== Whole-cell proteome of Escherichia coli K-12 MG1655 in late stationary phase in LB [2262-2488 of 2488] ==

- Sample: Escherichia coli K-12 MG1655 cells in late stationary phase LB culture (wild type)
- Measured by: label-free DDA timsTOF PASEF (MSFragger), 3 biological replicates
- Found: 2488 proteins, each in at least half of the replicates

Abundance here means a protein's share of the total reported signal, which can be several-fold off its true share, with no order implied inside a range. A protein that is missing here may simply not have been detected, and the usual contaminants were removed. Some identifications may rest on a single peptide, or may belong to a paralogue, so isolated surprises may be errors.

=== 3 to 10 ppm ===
gene name,accession
ada,P06134
agaS,P42907
alsA,P32721
alsE,P32719
amiC,P63883
aroM,P0AE28
bcsG,P37659
btsS,P0AD14
btsT,P39396
btuR,P0A9H5
cadA,P0A9H3
caiB,A1A788
cbl,Q47083
ccp,P37197
chiA,P13656
chpS,P08365
clpS,A1A9B8
creB,P08368
cutA,A7ZV06
cynR,P27111
dauA,P0AFR2
dcd,A1ACS1
dgcI,P75801
dgcZ,P31129
dgoA,Q6BF16
diaA,A1AG54
dicA,P06966
dinJ,Q47150
dlgD,A8A634
dosP,P76129
endA,P25736
fdoI,P0AEL0
fhlA,P19323
fimC,P31697
fis,A1AGG1
flgC,P0ABX2
gcd,P15877
glcF,P52074
glxK,P77364
gsiC,A1A970
hcaD,A7ZPY5
hcaR,Q47141
higB,P64578
hisP,P07109
hybA,P0AAJ8
hybE,P0AAN1
hybO,P69741
idnD,P39346
kefB,A1AGN6
leuA,A1A7C2
lhr,P30015
marR,P27245
mdtC,A1ACT1
melR,P0ACH8
menE,P37353
metAS,A1AII3
mlaE,P64606
mtr,P0AAD2
mutY,P17802
nagK,A7ZKM3
narI,P11350
narW,P19317
nemR,P67430
nudG,P77788
osmB,P0ADA7
paaF,P76082
panE,P0A9J4
pdeI,P75800
plsY,A1AFY1
polB,P21189
ptsA,P32670
pyrE,A8A6A4
recF,A1AHN5
recO,A1AE95
recR,A1A8D8
recT,P33228
rimK,A1A991
rnhA,A7ZHV1
rph,P0CG18
rplW,P0ADZ0
rpmE2,B1LHW4
sbcD,P0AG76
slmA,A1AHH2
sutR,P77626
syd,A1AEY0
thiQ,P31548
tonB,P02929
topB,P14294
torS,P39453
ubiX,P0AG03
viaA,A1AHS5
waaY,P27240
wecD,P27832
xdhA,Q46799
xdhD,Q46814
yahF,P77187
ybaE,P46890
ybaP,P77301
ybdZ,P18393
ybiI,P41039
ycfL,P75946
yciZ,A5A614
ydbL,P76076
ydcT,P77795
yddB,P31827
ydhL,P64474
ydiY,P76206
yedE,P31064
yedK,P76318
yegH,P76389
yfiC,A1AEA5
ygaP,P55734
ygaV,P77295
ygcP,Q46906
ygfM,P64557
yheU,A7ZSN0
yheV,P0ADW8
yhfK,P45537
yhgE,P45804
yicI,P31434
yicN,P0ADL3
yieE,P0ADM8
yigZ,P27862
yihQ,P32138
yiiR,P0AF34
yjaB,P09163
yjhI,P39360
yjhP,P39367
yjiE,P39376
yodD,P64519
ypeB,P0AD40
yphB,P76584
yqeG,P63340
ytfJ,P39187
zraR,P14375

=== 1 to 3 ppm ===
symbol,accession
amiD,P75820
ampH,P0AD70
arnC,A1ADA6
artM,P0AE30
bax,P27297
bssR,P0AAY1
casA,Q46901
chbF,P17411
chpB,P33647
csgC,A1A9U1
cydB,P0ABK2
dgcP,P76245
dinB,A7ZHZ2
epmB,P39280
fecB,P15028
fetB,P77307
flhB,P76299
fliK,P52614
fsr,P52067
ftsQ,P06136
fucK,P11553
gfcE,P0A932
hcp,A7ZJU2
hemA,A7ZKY4
hofM,P45753
hyaA,P69739
hyi,P30147
leuD,A1A7B9
lptC,P0ADV9
lysA,E0IWI3
metI,P31547
mhpD,A7ZI97
mltA,P0A935
moaA,A7ZJJ0
moaD,P30748
mobB,P32125
nanS,P39370
narJ,P0AF26
nikE,P33594
nikR,A1AH17
nrdG,P0A9N8
opgE,P75785
otnI,Q46891
pgpB,P0A924
pgrR,P77333
phnC,Q1R3F6
pncB,A7ZK22
rsxB,A1ABH3
rtcA,A1AGU3
rutR,P0ACU2
sanA,P0AFY2
thiE,A7ZUK8
tsuB,P33014
ybdD,P0AAS9
ybjX,P75829
yecH,P46887
yecN,P64515
yehD,P33343
yeiQ,P33029
yejE,P33915
yfbM,P76483
yfbV,A1ADE4
yfdQ,P76513
ygaC,P0AD53
yiaY,P37686
yidZ,A7ZTR6
yjfN,P0AF82
yjjG,P0A8Y1
ymgD,P0AB46
ymjA,P0ACV8
ynaE/ydfK,P76073
yncE,P76116
yneJ,P77309
yobD,A1ABY8
yqeC,Q46809
yrdB,P45795
ytfR,P63299

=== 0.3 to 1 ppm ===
symbol,protein id
amiB,P26365
cspD,P0A968
digH,P64426
elfG,P75858
emrA,P27303
fixA,A7ZHD4
qseB,P52076
rclB,P75687
sdhC,P69054
thiF,P30138
ybfA,P0AAU2
ycfJ,P0AB35
yeeR,P76361
yegJ,P76394

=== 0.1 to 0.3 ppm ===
symbol,accession
fliL,P0ABX8